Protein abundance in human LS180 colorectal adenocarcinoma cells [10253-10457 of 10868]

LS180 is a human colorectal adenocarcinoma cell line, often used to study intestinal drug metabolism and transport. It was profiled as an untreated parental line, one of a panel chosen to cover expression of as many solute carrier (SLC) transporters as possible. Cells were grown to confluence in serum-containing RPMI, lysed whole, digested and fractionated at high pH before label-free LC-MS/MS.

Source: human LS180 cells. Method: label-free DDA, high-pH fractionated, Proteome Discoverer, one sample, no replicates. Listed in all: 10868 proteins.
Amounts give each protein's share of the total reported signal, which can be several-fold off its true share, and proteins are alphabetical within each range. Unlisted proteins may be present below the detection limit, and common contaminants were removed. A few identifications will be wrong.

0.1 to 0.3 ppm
gene_name,protein
AADAC,Arylacetamide deacetylase
AATK,Serine/threonine-protein kinase LMTK1
ACOT2,"Acyl-coenzyme A thioesterase 2, mitochondrial"
ACTL8,Actin-like protein 8
ACVR1B,Activin receptor type-1B
ADGRG2,Adhesion G-protein coupled receptor G2
AGMO,Alkylglycerol monooxygenase
ALDH8A1,2-aminomuconic semialdehyde dehydrogenase
AMIGO2,Amphoterin-induced protein 2
ANOS1,Anosmin-1
AP3B2,AP-3 complex subunit beta-2
APCDD1L,Protein APCDD1-like
ARMC7,Armadillo repeat-containing protein 7
ATF3,Cyclic AMP-dependent transcription factor ATF-3
ATP6V1E2,V-type proton ATPase subunit E 2
BARHL2,BarH-like 2 homeobox protein
BBOX1,Gamma-butyrobetaine dioxygenase
BBS10,BBSome complex assembly protein BBS10
BBS4,BBSome complex member BBS4
BCL2L2,Bcl-2-like protein 2
BEND7,BEN domain-containing protein 7
BMP3,Bone morphogenetic protein 3
BTN3A1,Butyrophilin subfamily 3 member A1
CALHM5,Calcium homeostasis modulator protein 5
CCDC142,Coiled-coil domain-containing protein 142
CD180,CD180 antigen
CHST10,Carbohydrate sulfotransferase 10
CHST6,Carbohydrate sulfotransferase 6
CPE,Carboxypeptidase E
CSGALNACT2,Chondroitin sulfate N-acetylgalactosaminyltransferase 2
CTSO,Cathepsin O
CYP4Z1,Cytochrome P450 4Z1
DBP,D site-binding protein
DEFA6,Defensin-6
DLX3,Homeobox protein DLX-3
DNAJC28,DnaJ homolog subfamily C member 28
DNAL4,Dynein axonemal light chain 4
DTX3,Probable E3 ubiquitin-protein ligase DTX3
ECEL1,Endothelin-converting enzyme-like 1
EFHC1,EF-hand domain-containing protein 1
EFNA1,Ephrin-A1
EFNA5,Ephrin-A5
EGLN2,Prolyl hydroxylase EGLN2
EID1,EP300-interacting inhibitor of differentiation 1
EMB,Embigin
EOLA2,Protein EOLA2
EPB41L4A,Band 4.1-like protein 4A
EVA1B,Protein eva-1 homolog B
FGF5,Fibroblast growth factor 5
FLI1,Friend leukemia integration 1 transcription factor
FOXN2,Forkhead box protein N2
FRAT2,GSK-3-binding protein FRAT2
GALNTL6,Polypeptide N-acetylgalactosaminyltransferase-like 6
GATA2,Endothelial transcription factor GATA-2
GLYATL2,Glycine N-acyltransferase-like protein 2
GNG2,Guanine nucleotide-binding protein G(I)/G(S)/G(O) subunit gamma-2
GP1BB,Platelet glycoprotein Ib beta chain
GRB14,Growth factor receptor-bound protein 14
GRIA1,Glutamate receptor 1
HAPLN3,Hyaluronan and proteoglycan link protein 3
HAVCR1,Hepatitis A virus cellular receptor 1
HLA-DMA,"HLA class II histocompatibility antigen, DM alpha chain"
HLA-DMB,"HLA class II histocompatibility antigen, DM beta chain"
HRH1,Histamine H1 receptor
HSD17B14,L-fucose dehydrogenase
HTRA3,Serine protease HTRA3
ICA1L,Islet cell autoantigen 1-like protein
IGDCC3,Immunoglobulin superfamily DCC subclass member 3
IL1B,Interleukin-1 beta
ITIH5,Inter-alpha-trypsin inhibitor heavy chain H5
JRK,Jerky protein homolog
KIAA0319,Dyslexia-associated protein KIAA0319
KITLG,Kit ligand
KLHDC8B,Kelch domain-containing protein 8B
KRBA1,Protein KRBA1
LCP2,Lymphocyte cytosolic protein 2
LEF1,Lymphoid enhancer-binding factor 1
LEPROT,Leptin receptor gene-related protein
LINC03040,Uncharacterized protein LINC03040
LMOD1,Leiomodin-1
LRRC34,Leucine-rich repeat-containing protein 34
LSAMP,Limbic system-associated membrane protein
MAGEA6,Melanoma-associated antigen 6
MAP3K12,Mitogen-activated protein kinase kinase kinase 12
MCPH1,Microcephalin
MIA,Melanoma-derived growth regulatory protein
MICU3,"Calcium uptake protein 3, mitochondrial"
MOB3C,MOB kinase activator 3C
MPPED2,Metallophosphoesterase MPPED2
MPZL3,Myelin protein zero-like protein 3
MRAS,Ras-related protein M-Ras
MST1,Hepatocyte growth factor-like protein
MT1F,Metallothionein-1F
MUC16,Mucin-16
NAALADL2,Inactive N-acetylated-alpha-linked acidic dipeptidase-like protein 2
NDUFC1,"NADH dehydrogenase [ubiquinone] 1 subunit C1, mitochondrial"
NKD2,Protein naked cuticle homolog 2
NKX2-5,Homeobox protein Nkx-2.5
NPC1L1,NPC1-like intracellular cholesterol transporter 1
NPHP1,Nephrocystin-1
NPNT,Nephronectin
NR1D1,Nuclear receptor subfamily 1 group D member 1
OAZ1,Ornithine decarboxylase antizyme 1
OCA2,P protein
OLFM2,Noelin-2
OSGIN1,Oxidative stress-induced growth inhibitor 1
PAK5,Serine/threonine-protein kinase PAK 5
PALM3,Paralemmin-3
PCNX1,Pecanex-like protein 1
PECAM1,Platelet endothelial cell adhesion molecule
PET117,"Protein PET117 homolog, mitochondrial"
PGBD5,PiggyBac transposable element-derived protein 5
PLA2G12B,Group XIIB secretory phospholipase A2-like protein
PLCXD3,PI-PLC X domain-containing protein 3
PLEKHB1,Pleckstrin homology domain-containing family B member 1
PLK2,Serine/threonine-protein kinase PLK2
POU3F2,"POU domain, class 3, transcription factor 2"
PPP1R3B,Protein phosphatase 1 regulatory subunit 3B
PRKCH,Protein kinase C eta type
RAB39B,Ras-related protein Rab-39B
RAB6B,Ras-related protein Rab-6B
RALGPS1,Ras-specific guanine nucleotide-releasing factor RalGPS1
RARA,Retinoic acid receptor alpha
RASGRP2,RAS guanyl-releasing protein 2
RBM11,Splicing regulator RBM11
RBM43,RNA-binding protein 43
RITA1,RBPJ-interacting and tubulin-associated protein 1
RNF144B,E3 ubiquitin-protein ligase RNF144B
RNF43,E3 ubiquitin-protein ligase RNF43
ROGDI,Protein rogdi homolog
RTP4,Receptor-transporting protein 4
SAMTOR,S-adenosylmethionine sensor upstream of mTORC1
SAT1,Diamine acetyltransferase 1
SCD5,Stearoyl-CoA desaturase 5
SCUBE3,"Signal peptide, CUB and EGF-like domain-containing protein 3"
SDK2,Protein sidekick-2
SEC16B,Protein transport protein Sec16B
SEPTIN4,Septin-4
SGSM1,Small G protein signaling modulator 1
SIDT2,SID1 transmembrane family member 2
SIX1,Homeobox protein SIX1
SLC15A2,Solute carrier family 15 member 2
SLC16A10,Monocarboxylate transporter 10
SLC16A7,Monocarboxylate transporter 2
SLC2A10,"Solute carrier family 2, facilitated glucose transporter member 10"
SLC2A4RG,SLC2A4 regulator
SLC38A5,Sodium-coupled neutral amino acid transporter 5
SLC39A5,Zinc transporter ZIP5
SMO,Protein smoothened
SNCB,Beta-synuclein
SNX10,Sorting nexin-10
SOWAHD,Ankyrin repeat domain-containing protein SOWAHD
SPRYD3,SPRY domain-containing protein 3
STAC,SH3 and cysteine-rich domain-containing protein
STC1,Stanniocalcin-1
SUSD6,Sushi domain-containing protein 6
SYNE4,Nesprin-4
SYP,Synaptophysin
SYTL5,Synaptotagmin-like protein 5
TBCCD1,TBCC domain-containing protein 1
TCTN2,Tectonic-2
TET3,Methylcytosine dioxygenase TET3
TFPI,Tissue factor pathway inhibitor
TGIF2LX,Homeobox protein TGIF2LX
THBS4,Thrombospondin-4
THRA,Thyroid hormone receptor alpha
TIAM2,Rho guanine nucleotide exchange factor TIAM2
TM2D1,TM2 domain-containing protein 1
TMEM243,Transmembrane protein 243
TMEM98,Transmembrane protein 98
TRIM23,E3 ubiquitin-protein ligase TRIM23
TSPAN5,Tetraspanin-5
TXLNB,Beta-taxilin
ULK2,Serine/threonine-protein kinase ULK2
VCAM1,Vascular cell adhesion protein 1
VSTM2L,V-set and transmembrane domain-containing protein 2-like protein
WASF3,Actin-binding protein WASF3
WNT5A,Protein Wnt-5a
XKR8,XK-related protein 8
ZBTB34,Zinc finger and BTB domain-containing protein 34
ZBTB45,Zinc finger and BTB domain-containing protein 45
ZC3H12C,Probable ribonuclease ZC3H12C
ZCCHC24,Zinc finger CCHC domain-containing protein 24
ZDHHC16,Palmitoyltransferase ZDHHC16
ZFAT,Zinc finger protein ZFAT
ZFP2,Zinc finger protein ZFP2
ZIC5,Zinc finger protein ZIC 5
ZNF100,Zinc finger protein 100
ZNF134,Zinc finger protein 134
ZNF169,Zinc finger protein 169
ZNF182,Zinc finger protein 182
ZNF331,Zinc finger protein 331
ZNF345,Zinc finger protein 345
ZNF431,Zinc finger protein 431
ZNF449,Zinc finger protein 449
ZNF490,Zinc finger protein 490
ZNF536,Zinc finger protein 536
ZNF563,Zinc finger protein 563
ZNF565,Zinc finger protein 565
ZNF586,Zinc finger protein 586
ZNF620,Zinc finger protein 620
ZNF678,Zinc finger protein 678
ZNF761,Zinc finger protein 761
ZNF808,Zinc finger protein 808
ZSWIM1,Zinc finger SWIM domain-containing protein 1